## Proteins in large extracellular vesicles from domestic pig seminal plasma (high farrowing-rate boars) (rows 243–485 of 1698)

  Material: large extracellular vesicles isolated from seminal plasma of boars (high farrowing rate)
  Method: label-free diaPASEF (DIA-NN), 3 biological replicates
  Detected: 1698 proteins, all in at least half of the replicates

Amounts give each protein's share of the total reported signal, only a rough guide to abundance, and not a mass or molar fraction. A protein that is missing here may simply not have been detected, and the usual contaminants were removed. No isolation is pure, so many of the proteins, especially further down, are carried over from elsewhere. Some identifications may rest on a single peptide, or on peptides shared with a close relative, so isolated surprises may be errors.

  GNB2  0.043%
  SDCBP Syndecan binding protein  0.042%
  PLCB1 1-phosphatidylinositol 4,5-bisphosphate phosphodiesterase  0.042%
  CAPS Calcyphosin  0.042%
  CRYZ Quinone oxidoreductase  0.042%
  CALR3 Calreticulin  0.042%
  B3GNT3 Hexosyltransferase  0.042%
  S100A16 S100 calcium binding protein A16  0.041%
  C3 Complement C3  0.041%
  CFH Complement factor H  0.041%
  A0A8D0M0C0  0.041%
  MYO1C Unconventional myosin-Ic  0.041%
  RAN GTP-binding nuclear protein Ran  0.04%
  FAM3C FAM3 metabolism regulating signaling molecule C  0.04%
  ST13 Suppression of tumorigenicity 13 (Colon carcinoma) (Hsp70 interacting protein)  0.04%
  PACSIN2 Protein kinase C and casein kinase substrate in neurons 2  0.04%
  ICAM1 Intercellular adhesion molecule 1  0.04%
  ANXA6 Annexin  0.04%
  DEFB112 Beta-defensin  0.04%
  GNAI2 Guanine nucleotide-binding protein G(i) subunit alpha-2  0.039%
  MAN2B2 Alpha-mannosidase  0.039%
  FAM129B Protein Niban 2  0.039%
  PDCD6 Programmed cell death protein 6  0.039%
  SLC16A1  0.039%
  PDLIM1 PDZ and LIM domain protein 1  0.039%
  KRT7  0.038%
  ARHGAP18 Rho GTPase-activating protein 18  0.038%
  VTA1 Vacuolar protein sorting-associated protein VTA1 homolog  0.038%
  PDCD10 Programmed cell death protein 10  0.038%
  MYL6 Myosin light chain 6  0.038%
  GSTM3 Glutathione S-transferase  0.038%
  ENO3 Beta-enolase  0.038%
  CHMP4B Charged multivesicular body protein 4B  0.038%
  ADA Adenosine deaminase  0.037%
  ADAM28 ADAM metallopeptidase domain 28  0.036%
  CTRC  0.036%
  EDDM13 Epididymal protein 13  0.036%
  ALDH7A1 Alpha-aminoadipic semialdehyde dehydrogenase  0.036%
  TMPRSS2 Transmembrane protease serine 2  0.036%
  RHCG  0.035%
  STX7 Syntaxin-7  0.035%
  TCN2 Transcobalamin-2  0.035%
  MAT1A S-adenosylmethionine synthase  0.035%
  NAALAD2 N-acetylated-alpha-linked acidic dipeptidase 2  0.034%
  AK1 Adenylate kinase isoenzyme 1  0.034%
  VCP Transitional endoplasmic reticulum ATPase  0.034%
  ACTN1  0.034%
  STIP1 Stress-induced-phosphoprotein 1  0.034%
  CIB1 Calcium and integrin-binding protein 1  0.034%
  GSTA4 glutathione transferase  0.034%
  NME2 Nucleoside diphosphate kinase  0.034%
  WASL Actin nucleation-promoting factor WASL  0.033%
  MAPK1 Mitogen-activated protein kinase  0.033%
  UBE2V1 Ubiquitin conjugating enzyme E2 V1  0.033%
  CDC42  0.033%
  EEF2 Elongation factor 2  0.033%
  PRNP Prion protein  0.033%
  ACTR3 Actin-related protein 3  0.033%
  ARHGDIB Rho GDP dissociation inhibitor beta  0.032%
  SPACA4 Sperm acrosome associated 4  0.032%
  SORD Sorbitol dehydrogenase  0.032%
  CORO1B Coronin  0.032%
  STX12 Syntaxin-12  0.032%
  CPNE3 Copine-3  0.032%
  MUC15 Mucin 15, cell surface associated  0.032%
  SORT1 Sortilin  0.032%
  PGAM2 Phosphoglycerate mutase  0.031%
  CES5A Carboxylic ester hydrolase  0.031%
  H2AC1  0.031%
  GRB2 Growth factor receptor-bound protein 2  0.031%
  VCL Vinculin  0.031%
  A0A4X1TBF8 Disintegrin and metalloproteinase domain-containing protein 1a-like  0.031%
  EHD4 EH domain containing 4  0.03%
  CALU Calumenin  0.03%
  CHMP2B Charged multivesicular body protein 2B  0.03%
  FKBP1A peptidylprolyl isomerase  0.03%
  STK24 Serine/threonine-protein kinase 24  0.03%
  ATP8B1 Phospholipid-transporting ATPase  0.03%
  EIF5A Translation initiation factor 5A C-terminal domain-containing protein  0.03%
  SRI Sorcin  0.03%
  PSAP Prosaposin  0.03%
  PCBP1 Poly(rC) binding protein 1  0.03%
  CHP1 Calcineurin like EF-hand protein 1  0.03%
  SPINK13  0.029%
  HSPA5 Endoplasmic reticulum chaperone BIP  0.029%
  ACAT2 Sterol O-acyltransferase 2  0.029%
  YWHAQ 14-3-3 protein theta  0.029%
  GNG5 Guanine nucleotide-binding protein subunit gamma  0.029%
  GOLGA3 Golgin A3  0.029%
  CRYM Ketimine reductase mu-crystallin  0.029%
  UBE2D3 Ubiquitin conjugating enzyme E2 D3  0.029%
  HSPA6 Heat shock 70 kDa protein 6  0.029%
  A0A480JQT8 Centrosomal protein kizuna  0.029%
  RRAS  0.028%
  SH3BGRL SH3 domain-binding glutamic acid-rich-like protein  0.028%
  GCNT1 Glucosaminyl (N-acetyl) transferase 1, core 2  0.028%
  CD47 Leukocyte surface antigen CD47  0.028%
  ARPC3 Actin-related protein 2/3 complex subunit 3  0.028%
  CHMP3 Charged multivesicular body protein 3  0.028%
  SLK non-specific serine/threonine protein kinase  0.028%
  NME1 Nucleoside diphosphate kinase  0.028%
  IL1RAP Interleukin-1 receptor accessory protein  0.028%
  PKDREJ Polycystin family receptor for egg jelly  0.028%
  GRN Progranulin  0.027%
  RIDA 2-iminobutanoate/2-iminopropanoate deaminase  0.027%
  SNF8 Vacuolar-sorting protein SNF8  0.027%
  STXBP6 Syntaxin-binding protein 6  0.027%
  PSEN1 Presenilin  0.027%
  ACTR2 Actin-related protein 2  0.027%
  ARPC5 Actin-related protein 2/3 complex subunit 5  0.027%
  BDH2 Dehydrogenase/reductase SDR family member 6  0.027%
  ARPC4 Actin-related protein 2/3 complex subunit 4  0.027%
  PGM2 Phosphoglucomutase 2  0.027%
  PEPD Xaa-Pro dipeptidase  0.026%
  EMB Embigin  0.026%
  CSRP2 Cysteine and glycine-rich protein 2  0.026%
  IDH1 Isocitrate dehydrogenase [NADP]  0.026%
  CAPNS1 Calpain small subunit 1  0.026%
  IQGAP2 IQ motif containing GTPase activating protein 2  0.026%
  LOC100510930 Tubulin alpha chain  0.026%
  CAB39 Calcium binding protein 39  0.026%
  CRIP2 Cysteine-rich protein 2  0.026%
  A0A287AKL9 WAP four-disulfide core domain protein 15B  0.026%
  GOLGA2 Golgin A2  0.026%
  NQO2 Ribosyldihydronicotinamide dehydrogenase [quinone]  0.026%
  RAB8B small monomeric GTPase  0.026%
  NUTF2  0.026%
  IMPA1 Inositol-1-monophosphatase  0.026%
  SH3YL1 SH3 domain-containing YSC84-like protein 1  0.025%
  PLCL2 Phosphoinositide phospholipase C  0.025%
  GSS Glutathione synthetase  0.025%
  SLC2A3 Solute carrier family 2, facilitated glucose transporter member 3  0.025%
  CES5A  0.025%
  CAPN5 Calpain-5  0.025%
  NIT2 Omega-amidase NIT2  0.025%
  B4GALT4 Beta-1,4-galactosyltransferase  0.025%
  QDPR Dihydropteridine reductase  0.025%
  DEFB128 Beta-defensin  0.025%
  UFC1 Ubiquitin-fold modifier-conjugating enzyme 1  0.025%
  DSTN Destrin, actin depolymerizing factor  0.025%
  LOC100515049 Angiotensin-converting enzyme  0.025%
  ESPN Espin  0.024%
  PTPRJ  0.024%
  RAB35 Ras-related protein Rab-35  0.024%
  COPG1 Coatomer subunit gamma  0.024%
  LGMN Legumain  0.024%
  TRPC3 Transient receptor potential cation channel subfamily C member 3  0.024%
  TBC1D10A TBC1 domain family member 10A  0.024%
  CSRP1 Cysteine and glycine-rich protein 1  0.024%
  ATP1B1  0.024%
  PCTP Phosphatidylcholine transfer protein  0.023%
  MMP-2 72 kDa type IV collagenase  0.023%
  PSP-II Porcine seminal protein II  0.023%
  ARRDC1 Arrestin domain-containing protein 1  0.023%
  EFNA1 Ephrin-A1  0.023%
  AGRN Agrin  0.023%
  GPD1L  0.023%
  HSP90AA1  0.023%
  KNOP1 Lysine rich nucleolar protein 1  0.022%
  ESD S-formylglutathione hydrolase  0.022%
  GLOD4 Glyoxalase domain-containing protein 4  0.022%
  EGF Pro-epidermal growth factor  0.022%
  CP  0.022%
  ATP6V1E1 ATPase H+ transporting V1 subunit E1  0.022%
  STMN1 Stathmin  0.022%
  ENPEP Aminopeptidase  0.022%
  VSIG1 V-set and immunoglobulin domain-containing protein 1  0.022%
  ADH5 S-(hydroxymethyl)glutathione dehydrogenase  0.022%
  CLDN23 Claudin 23  0.022%
  ACSL3  0.022%
  MYO3B non-specific serine/threonine protein kinase  0.022%
  GOT1 Aspartate aminotransferase  0.022%
  MYCBP2 E3 ubiquitin-protein ligase MYCBP2  0.022%
  YWHAH Tyrosine 3-monooxygenase/tryptophan 5-monooxygenase activation protein eta  0.022%
  SDC4 Syndecan  0.021%
  ANXA4 Annexin  0.021%
  NPTN Neuroplastin  0.021%
  GFPT1 Glutamine--fructose-6-phosphate aminotransferase [isomerizing] 1  0.021%
  DNAJC3 DnaJ homolog subfamily C member 3  0.021%
  LOC110256875 Disintegrin and metalloproteinase domain-containing protein 1a-like  0.021%
  ATP6V1G1 V-type proton ATPase subunit G  0.021%
  TMEM238 Transmembrane protein 238  0.021%
  ATP6V1A V-type proton ATPase catalytic subunit A  0.021%
  TOLLIP Toll-interacting protein  0.02%
  STARD10 START domain-containing protein 10  0.02%
  HSPB1 Heat shock protein beta-1  0.02%
  PLBD2 Phospholipase B-like  0.02%
  CCNG1  0.02%
  LOC110259958 Hemoglobin subunit alpha  0.02%
  ANO1 Anoctamin  0.02%
  TXNDC17 Thioredoxin domain-containing protein 17  0.02%
  DEFB1 Beta-defensin 1  0.02%
  EPPIN Epididymal peptidase inhibitor  0.02%
  ARPC1B Actin-related protein 2/3 complex subunit  0.02%
  SLC5A1 Sodium/glucose cotransporter 1  0.02%
  SDC2 Syndecan  0.02%
  PITPNA Phosphatidylinositol transfer protein alpha isoform  0.02%
  ACY1 N-acyl-aliphatic-L-amino acid amidohydrolase  0.02%
  CNDP2 Cytosolic non-specific dipeptidase  0.02%
  EML2 EMAP like 2  0.02%
  PMM2 Phosphomannomutase  0.02%
  PODXL Podocalyxin  0.02%
  UNC93A  0.02%
  A0A8D0IWZ2  0.02%
  HSPA13 Heat shock 70 kDa protein 13  0.019%
  DSP Desmoplakin  0.019%
  PATJ InaD-like protein  0.019%
  CBR1  0.019%
  MTHFD1 C-1-tetrahydrofolate synthase, cytoplasmic  0.019%
  PNP Purine nucleoside phosphorylase  0.019%
  RHOF Ras homolog family member F, filopodia associated  0.019%
  XDH Xanthine dehydrogenase/oxidase  0.019%
  H1-2  0.019%
  HAAO 3-hydroxyanthranilate 3,4-dioxygenase  0.019%
  DAAM1 Disheveled-associated activator of morphogenesis 1  0.019%
  A0A8D0I0I6  0.019%
  PITPNB Phosphatidylinositol transfer protein beta isoform  0.019%
  TPP1 Tripeptidyl-peptidase 1  0.019%
  NHERF2 NHERF family PDZ scaffold protein 2  0.019%
  GNA13 G protein subunit alpha 13  0.019%
  CASP6 Caspase-6  0.019%
  VPS36 Vacuolar protein-sorting-associated protein 36  0.019%
  AHNAK  0.019%
  ARL3 ADP-ribosylation factor-like protein 3  0.019%
  ATP1A1 Sodium/potassium-transporting ATPase subunit alpha  0.018%
  UBE2L3 E2 ubiquitin-conjugating enzyme  0.018%
  CAPN1 Calpain-1 catalytic subunit  0.018%
  CHMP5 Charged multivesicular body protein 5  0.018%
  LY6K Lymphocyte antigen 6 family member K  0.018%
  LOC110261265 NTR domain-containing protein  0.018%
  CHMP4A Charged multivesicular body protein 4A  0.018%
  TRIO non-specific serine/threonine protein kinase  0.018%
  CTTN Src substrate cortactin  0.018%
  LOC106510200 glutathione transferase  0.018%
  RHOT2 Mitochondrial Rho GTPase  0.018%
  TRIM15 Tripartite motif containing 15  0.018%
  RAD23A UV excision repair protein RAD23  0.018%
  GNB4 G protein subunit beta 4  0.018%
  A0A8D0TWG6 UPAR/Ly6 domain-containing protein  0.018%
  A0A4X1T8B0 Immunoglobulin domain-containing protein  0.018%
  TSTD1 Thiosulfate sulfurtransferase like domain containing 1  0.018%
  A0A8D0R6P0 Usherin  0.018%
  PALS1 Protein PALS1  0.018%